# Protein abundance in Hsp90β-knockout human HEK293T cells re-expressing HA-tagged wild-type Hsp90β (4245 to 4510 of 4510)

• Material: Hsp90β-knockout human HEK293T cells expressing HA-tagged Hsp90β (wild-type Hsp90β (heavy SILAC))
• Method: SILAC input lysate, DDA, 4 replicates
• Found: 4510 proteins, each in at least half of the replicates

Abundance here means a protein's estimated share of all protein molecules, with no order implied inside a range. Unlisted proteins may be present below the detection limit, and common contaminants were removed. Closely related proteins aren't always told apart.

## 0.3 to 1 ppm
• Disintegrin and metalloproteinase domain-containing protein 9 (ADAM9) [Q13443]
• ATPase family gene 2 protein homolog B (AFG2B) [Q9BVQ7]
• Protein argonaute-2 (AGO2) [Q9UKV8]
• Anaphase-promoting complex subunit 1 (ANAPC1) [Q9H1A4]
• Serine/threonine-protein phosphatase 6 regulatory ankyrin repeat subunit A (ANKRD28) [O15084]
• AP-5 complex subunit beta-1 (AP5B1) [Q2VPB7]
• Rho GTPase-activating protein 21 (ARHGAP21) [Q5T5U3]
• Rho guanine nucleotide exchange factor 12 (ARHGEF12) [Q9NZN5]
• Ankyrin repeat and SOCS box protein 6 (ASB6) [Q9NWX5]
• Plasma membrane calcium-transporting ATPase 4 (ATP2B4) [P23634]
• Probable phospholipid-transporting ATPase IIA (ATP9A) [O75110]
• Serine/threonine-protein kinase ATR (ATR) [Q13535]
• Axin-1 (AXIN1) [O15169]
• Breast cancer anti-estrogen resistance protein 1 (BCAR1) [P56945]
• B-cell CLL/lymphoma 9 protein (BCL9) [O00512]
• BCL-6 corepressor (BCOR) [Q6W2J9]
• Bridge-like lipid transfer protein family member 3B (BLTP3B) [A0JNW5]
• C2 domain-containing protein 5 (C2CD5) [Q86YS7]
• Splicing factor C9orf78 (C9orf78) [Q9NZ63]
• CDK2-associated and cullin domain-containing protein 1 (CACUL1) [Q86Y37]
• Guided entry of tail-anchored proteins factor CAMLG (CAMLG) [P49069]
• F-actin-uncapping protein LRRC16A (CARMIL1) [Q5VZK9]
• Cyclin-dependent kinase 13 (CDK13) [Q14004]
• CDKN2A-interacting protein (CDKN2AIP) [Q9NXV6]
• CCAAT/enhancer-binding protein zeta (CEBPZ) [Q03701]
• Cell surface hyaluronidase CEMIP2 (CEMIP2) [Q9UHN6]
• Centrosomal protein of 78 kDa (CEP78) [Q5JTW2]
• Serine/threonine-protein kinase Chk1 (CHEK1) [O14757]
• Calmin (CLMN) [Q96JQ2]
• Conserved oligomeric Golgi complex subunit 3 (COG3) [Q96JB2]
• Collectin-12 (COLEC12) [Q5KU26]
• Atypical kinase COQ8A, mitochondrial (COQ8A) [Q8NI60]
• Casein kinase I isoform gamma-2 (CSNK1G2/CSNK1G1) [P78368]
• Cytoplasmic tRNA 2-thiolation protein 2 (CTU2) [Q2VPK5]
• Pre-mRNA-splicing factor CWC22 homolog (CWC22) [Q9HCG8]
• Probable ATP-dependent RNA helicase DDX56 (DDX56) [Q9NY93]
• Differentially expressed in FDCP 6 homolog (DEF6) [Q9H4E7]
• DmX-like protein 1 (DMXL1) [Q9Y485]
• Protein kintoun (DNAAF2) [Q9NVR5]
• Protein C-mannosyl-transferase DPY19L1 (DPY19L1) [Q2PZI1]
• Desmoplakin (DSP) [P15924]
• Dystonin (DST) [Q03001]
• Endothelin-converting enzyme 2 (ECE2) [O60344]
• Erythroid differentiation-related factor 1 (EDRF1) [Q3B7T1]
• RNA polymerase II elongation factor ELL (ELL) [P55199]
• Elongin-A (ELOA) [Q14241]
• Ephrin type-A receptor 2 (EPHA2) [P29317]
• Glutamate-rich protein 1 (ERICH1) [Q86X53]
• Splicing factor ESS-2 homolog (ESS2) [Q96DF8]
• Constitutive coactivator of peroxisome proliferator-activated receptor gamma (FAM120B) [Q96EK7]
• Protein FAM76B (FAM76B) [Q5HYJ3]
• FERM, ARHGEF and pleckstrin domain-containing protein 1 (FARP1) [Q9Y4F1]
• Protein fem-1 homolog B (FEM1B) [Q9UK73]
• FK506-binding protein-like (FKBPL) [Q9UIM3]
• Focadhesin (FOCAD) [Q5VW36]
• Ganglioside-induced differentiation-associated protein 2 (GDAP2) [Q9NXN4]
• Beta-galactosidase-1-like protein 2 (GLB1L2) [Q8IW92]
• Golgin subfamily A member 4 (GOLGA4) [Q13439]
• GPALPP motifs-containing protein 1 (GPALPP1) [Q8IXQ4]
• General transcription factor IIH subunit 1 (GTF2H1) [P32780]
• HEAT repeat-containing protein 1 (HEATR1) [Q9H583]
• Lymphoid-specific helicase (HELLS) [Q9NRZ9]
• Huntingtin-interacting protein 1-related protein (HIP1R) [O75146]
• Intraflagellar transport protein 81 homolog (IFT81) [Q8WYA0]
• Immunoglobulin superfamily member 3 (IGSF3) [O75054]
• IQ motif and SEC7 domain-containing protein 1 (IQSEC1) [Q6DN90]
• Integrin alpha-2 (ITGA2) [P17301]
• 2-oxoglutarate and iron-dependent oxygenase JMJD4 (JMJD4) [Q9H9V9]
• Lysine-specific demethylase 3A (KDM3A) [Q9Y4C1]
• Kinesin-like protein KIF15 (KIF15) [Q9NS87]
• Kinesin-associated protein 3 (KIFAP3) [Q92845]
• LIM domain-binding protein 1 (LDB1) [Q86U70]
• Inner nuclear membrane protein Man1 (LEMD3) [Q9Y2U8]
• Galectin-3-binding protein (LGALS3BP) [Q08380]
• LIM domain only protein 7 (LMO7) [Q8WWI1]
• Leucine-rich repeat and calponin homology domain-containing protein 2 (LRCH2) [Q5VUJ6]
• Prolow-density lipoprotein receptor-related protein 1 (LRP1) [Q07954]
• Volume-regulated anion channel subunit LRRC8A (LRRC8A) [Q8IWT6]
• Dual specificity mitogen-activated protein kinase kinase 7 (MAP2K7) [O14733]
• Mitogen-activated protein kinase kinase kinase 4 (MAP3K4) [Q9Y6R4]
• Colorectal mutant cancer protein (MCC) [P23508]
• Midasin (MDN1) [Q9NU22]
• Proliferation marker protein Ki-67 (MKI67) [P46013]
• Myosin phosphatase Rho-interacting protein (MPRIP) [Q6WCQ1]
• MRN complex-interacting protein (MRNIP) [Q6NTE8]
• E3 ubiquitin-protein ligase MYCBP2 (MYCBP2) [O75592]
• Unconventional myosin-IXb (MYO9B) [Q13459]
• NCK-interacting protein with SH3 domain (NCKIPSD) [Q9NZQ3]
• Nuclear receptor coactivator 1 (NCOA1) [Q15788]
• Nuclear receptor corepressor 1 (NCOR1) [O75376]
• NACHT, LRR and PYD domains-containing protein 2 (NLRP2) [Q9NX02]
• Nocturnin (NOCT) [Q9UK39]
• Nucleolar MIF4G domain-containing protein 1 (NOM1) [Q5C9Z4]
• Kinetochore-associated protein NSL1 homolog (NSL1) [Q96IY1]
• 28S rRNA (cytosine-C(5))-methyltransferase (NSUN5) [Q96P11]
• Obscurin-like protein 1 (OBSL1) [O75147]
• Oxysterol-binding protein-related protein 3 (OSBPL3) [Q9H4L5]
• OTU domain-containing protein 4 (OTUD4) [Q01804]
• Poly(A)-specific ribonuclease PARN (PARN) [O95453]
• Myomegalin (PDE4DIP) [Q5VU43]
• Phosphatidylinositol 3-kinase regulatory subunit beta (PIK3R2) [O00459]
• 1-phosphatidylinositol 4,5-bisphosphate phosphodiesterase gamma-2 (PLCG2) [P16885]
• Patatin-like phospholipase domain-containing protein 2 (PNPLA2) [Q96AD5]
• DNA polymerase epsilon catalytic subunit A (POLE) [Q07864]
• Melanoma antigen preferentially expressed in tumors (PRAME) [P78395]
• Protein regulator of cytokinesis 1 (PRC1) [O43663]
• Tyrosine-protein phosphatase non-receptor type 12 (PTPN12) [Q05209]
• Receptor-type tyrosine-protein phosphatase kappa (PTPRK) [Q15262]
• Ras-specific guanine nucleotide-releasing factor RalGPS2 (RALGPS2) [Q86X27]
• Probable arginine--tRNA ligase, mitochondrial (RARS2) [Q5T160]
• RB1-inducible coiled-coil protein 1 (RB1CC1) [Q8TDY2]
• RCC1-like G exchanging factor-like protein (RCC1L) [Q96I51]
• Telomere-associated protein RIF1 (RIF1) [Q5UIP0]
• 2-5A-dependent ribonuclease (RNASEL) [Q05823]
• E3 ubiquitin-protein ligase RNF10 (RNF10) [Q8N5U6]
• mRNA cap guanine-N(7) methyltransferase (RNMT) [O43148]
• Regulation of nuclear pre-mRNA domain-containing protein 2 (RPRD2) [Q5VT52]
• Myotubularin-related protein 5 (SBF1) [O95248]
• SH2 domain-containing protein 4A (SH2D4A) [Q9H788]
• Serine/threonine-protein kinase SIK3 (SIK3) [Q9Y2K2]
• Paired amphipathic helix protein Sin3a (SIN3A) [Q96ST3]
• Solute carrier family 35 member F2 (SLC35F2) [Q8IXU6]
• SWI/SNF-related matrix-associated actin-dependent regulator of chromatin subfamily A member 5 (SMARCA5/SMARCA1) [O60264]
• SWI/SNF complex subunit SMARCC2 (SMARCC2) [Q8TAQ2]
• Synaptosomal-associated protein 47 (SNAP47) [Q5SQN1]
• Vinexin (SORBS3) [O60504]
• Spermatogenesis-associated serine-rich protein 2 (SPATS2) [Q86XZ4]
• Spindlin interactor and repressor of chromatin-binding protein (SPINDOC) [Q9BUA3]
• Nesprin-2 (SYNE2) [Q8WXH0]
• Transforming acidic coiled-coil-containing protein 1 (TACC1) [O75410]
• Transcription initiation factor TFIID subunit 6 (TAF6) [P49848]
• Transducin beta-like protein 3 (TBL3) [Q12788]
• TATA element modulatory factor (TMF1) [P82094]
• 182 kDa tankyrase-1-binding protein (TNKS1BP1) [Q9C0C2]
• Trafficking protein particle complex subunit 10 (TRAPPC10) [P48553]
• Trafficking protein particle complex subunit 11 (TRAPPC11) [Q7Z392]
• Tripartite motif-containing protein 2 (TRIM2) [Q9C040]
• Titin (TTN) [Q8WZ42]
• Gamma-tubulin complex component 4 (TUBGCP4) [Q9UGJ1]
• Terminal uridylyltransferase 4 (TUT4) [Q5TAX3]
• Terminal uridylyltransferase 7 (TUT7) [Q5VYS8]
• Ubiquitin-associated domain-containing protein 1 (UBAC1) [Q9BSL1]
• Spermatogenesis-defective protein 39 homolog (VIPAS39) [Q9H9C1]
• Syndetin (VPS50) [Q96JG6]
• WD and tetratricopeptide repeats protein 1 (WDTC1) [Q8N5D0]
• Serine/threonine-protein kinase WNK2 (WNK2) [Q9Y3S1]
• Exportin-6 (XPO6) [Q96QU8]
• Protein YIF1A (YIF1A) [O95070]
• 3'-5' RNA helicase YTHDC2 (YTHDC2) [Q9H6S0]
• Zinc finger CCCH domain-containing protein 11A (ZC3H11A) [O75152]
• Zinc finger protein 143 (ZNF143) [P52747]
• Zinc finger protein 316 (ZNF316) [A6NFI3]
• Zinc finger protein 318 (ZNF318) [Q5VUA4]
• Zinc finger SWIM domain-containing protein 8 (ZSWIM8) [A7E2V4]
• Zinc finger ZZ-type and EF-hand domain-containing protein 1 (ZZEF1) [O43149]

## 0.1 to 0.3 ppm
• Actin-binding LIM protein 1 (ABLIM1) [O14639]
• Adhesion G protein-coupled receptor L3 (ADGRL3) [Q9HAR2]
• Androgen-induced gene 1 protein (AIG1) [Q9NVV5]
• Activating molecule in BECN1-regulated autophagy protein 1 (AMBRA1) [Q9C0C7]
• Apoptotic protease-activating factor 1 (APAF1) [O14727]
• Adenomatous polyposis coli protein (APC) [P25054]
• Serine-protein kinase ATM (ATM) [Q13315]
• Bridge-like lipid transfer protein family member 3A (BLTP3A) [Q6BDS2]
• Calmodulin-regulated spectrin-associated protein 3 (CAMSAP3) [Q9P1Y5]
• Serine/threonine-protein kinase MRCK alpha (CDC42BPA) [Q5VT25]
• Centrosomal protein of 290 kDa (CEP290) [O15078]
• Cordon-bleu protein-like 1 (COBLL1) [Q53SF7]
• Probable ATP-dependent RNA helicase DHX34 (DHX34) [Q14147]
• Death-inducer obliterator 1 (DIDO1) [Q9BTC0]
• DmX-like protein 2 (DMXL2) [Q8TDJ6]
• Dynein axonemal heavy chain 8 (DNAH8) [Q96JB1]
• Dedicator of cytokinesis protein 4 (DOCK4) [Q8N1I0]
• eIF-2-alpha kinase GCN2 (EIF2AK4) [Q9P2K8]
• Exocyst complex component 6 (EXOC6) [Q8TAG9]
• FHF complex subunit HOOK-interacting protein 1B (FHIP1B) [Q8N612]
• Vasculin (GPBP1) [Q86WP2]
• Protein deacetylase HDAC6 (HDAC6) [Q9UBN7]
• Probable E3 ubiquitin-protein ligase HERC1 (HERC1) [Q15751]
• E3 ubiquitin-protein ligase HERC2 (HERC2) [O95714]
• BLOC-2 complex member HPS6 (HPS6) [Q86YV9]
• Importin-13 (IPO13) [O94829]
• BTB/POZ domain-containing protein KCTD17 (KCTD17) [Q8N5Z5]
• Uncharacterized protein KIAA1671 (KIAA1671) [Q9BY89]
• Kinase D-interacting substrate of 220 kDa (KIDINS220) [Q9ULH0]
• Kinesin-like protein KIF14 (KIF14) [Q15058]
• Kinesin-like protein KIF20B (KIF20B) [Q96Q89]
• Chromosome-associated kinesin KIF4A (KIF4A/KIF4B) [O95239]
• Outer kinetochore KNL1 complex subunit KNL1 (KNL1) [Q8NG31]
• DNA ligase 3 (LIG3) [P49916]
• Leucine zipper protein 1 (LUZP1) [Q86V48]
• [F-actin]-monooxygenase MICAL3 (MICAL3/MICAL2) [Q7RTP6]
• Nuclear receptor corepressor 2 (NCOR2) [Q9Y618]
• Neuropilin-1 (NRP1) [O14786]
• Non-structural maintenance of chromosomes element 4 homolog A (NSMCE4A) [Q9NXX6]
• ORC ubiquitin ligase 1 (OBI1) [Q5W0B1]
• Plakophilin-4 (PKP4) [Q99569]
• Pleckstrin homology domain-containing family A member 7 (PLEKHA7) [Q6IQ23]
• Tyrosine-protein phosphatase non-receptor type 13 (PTPN13) [Q12923]
• R3H and coiled-coil domain-containing protein 1 (R3HCC1) [Q9Y3T6]
• Rab11 family-interacting protein 2 (RAB11FIP2) [Q7L804]
• Ankycorbin (RAI14) [Q9P0K7]
• RANBP2-like and GRIP domain-containing protein 5/6 (RGPD5/RGPD8) [Q99666]
• Rho family-interacting cell polarization regulator 1 (RIPOR1) [Q6ZS17]
• E3 ubiquitin-protein ligase RNF213 (RNF213) [Q63HN8]
• Regulatory-associated protein of mTOR (RPTOR) [Q8N122]
• Scaffold attachment factor B2 (SAFB2) [Q14151]
• Sterile alpha motif domain-containing protein 11 (SAMD11) [Q96NU1]
• Structural maintenance of chromosomes protein 6 (SMC6) [Q96SB8]
• Serine/threonine-protein kinase 11-interacting protein (STK11IP) [Q8N1F8]
• Serine/threonine-protein kinase 3 (STK3) [Q13188]
• Synergin gamma (SYNRG) [Q9UMZ2]
• Transcription initiation factor TFIID subunit 5 (TAF5) [Q15542]
• DNA topoisomerase 2-binding protein 1 (TOPBP1) [Q92547]
• Hamartin (TSC1) [Q92574]
• Tetratricopeptide repeat protein 28 (TTC28) [Q96AY4]
• Tetratricopeptide repeat protein 39C (TTC39C) [Q8N584]
• Ubiquitin carboxyl-terminal hydrolase 34 (USP34) [Q70CQ2]
• Protein virilizer homolog (VIRMA) [Q69YN4]
• WASH complex subunit 2A (WASHC2A) [Q641Q2]
• WD repeat-containing protein 3 (WDR3) [Q9UNX4]
• WD repeat-containing protein 81 (WDR81) [Q562E7]
• AN1-type zinc finger protein 2B (ZFAND2B) [Q8WV99]
• Zinc finger MIZ domain-containing protein 2 (ZMIZ2) [Q8NF64]
• Zinc finger protein 768 (ZNF768) [Q9H5H4]

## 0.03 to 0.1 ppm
• A-kinase anchor protein 9 (AKAP9) [Q99996]
• Ankyrin repeat and IBR domain-containing protein 1 (ANKIB1) [Q9P2G1]
• Rho guanine nucleotide exchange factor 11 (ARHGEF11) [O15085]
• Abnormal spindle-like microcephaly-associated protein (ASPM) [Q8IZT6]
• Centromere protein F (CENPF) [P49454]
• Chromodomain-helicase-DNA-binding protein 8 (CHD8) [Q9HCK8]
• Citron Rho-interacting kinase (CIT) [O14578]
• Very large A-kinase anchor protein (CRYBG3) [Q68DQ2]
• CBP80/20-dependent translation initiation factor (CTIF) [O43310]
• CXXC-type zinc finger protein 1 (CXXC1) [Q9P0U4]
• Dynein axonemal heavy chain 14 (DNAH14) [Q0VDD8]
• Tyrosine-protein kinase Fer (FER) [P16591]
• Forkhead-associated domain-containing protein 1 (FHAD1) [B1AJZ9]
• Inositol polyphosphate-5-phosphatase A (INPP5A) [Q14642]
• Tyrosine-protein kinase JAK1 (JAK1) [P23458]
• Kinesin-like protein KIF1B (KIF1B) [O60333]
• Molybdenum cofactor sulfurase (MOCOS) [Q96EN8]
• Serine/threonine-protein kinase Nek1 (NEK1) [Q96PY6]
• Probable proline--tRNA ligase, mitochondrial (PARS2) [Q7L3T8]
• Pre-B-cell leukemia transcription factor-interacting protein 1 (PBXIP1) [Q96AQ6]
• PH domain leucine-rich repeat-containing protein phosphatase 1 (PHLPP1) [O60346]
• Protein PRR14L (PRR14L) [Q5THK1]
• Receptor-type tyrosine-protein phosphatase gamma (PTPRG) [P23470]
• Coiled-coil domain-containing protein R3HCC1L (R3HCC1L) [Q7Z5L2]
• RPA-related protein RADX (RADX) [Q6NSI4]
• Sperm-associated antigen 1 (SPAG1) [Q07617]
• Cytospin-B (SPECC1) [Q5M775]
• Suppressor of tumorigenicity 7 protein (ST7) [G3XAH9]
• TBC1 domain family member 8B (TBC1D8B) [Q0IIM8]
• Ubiquitin carboxyl-terminal hydrolase 9Y (USP9Y) [O00507]
• Intermembrane lipid transfer protein VPS13A (VPS13A) [Q96RL7]
• Intermembrane lipid transfer protein VPS13C (VPS13C) [Q709C8]
• Zinc finger protein 536 (ZNF536) [O15090]

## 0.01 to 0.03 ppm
• AT-rich interactive domain-containing protein 1B (ARID1B) [Q8NFD5]
• Probable helicase with zinc finger domain (HELZ) [P42694]
• Insulin receptor substrate 1 (IRS1) [P35568]
• Neuron navigator 1 (NAV1) [Q8NEY1]
• Pericentrin (PCNT) [O95613]
• Plakophilin-2 (PKP2) [Q99959]
• 1-phosphatidylinositol 4,5-bisphosphate phosphodiesterase beta-3 (PLCB3) [Q01970]
• Triple functional domain protein (TRIO) [O75962]

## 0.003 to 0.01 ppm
• Small subunit processome component 20 homolog (UTP20) [O75691]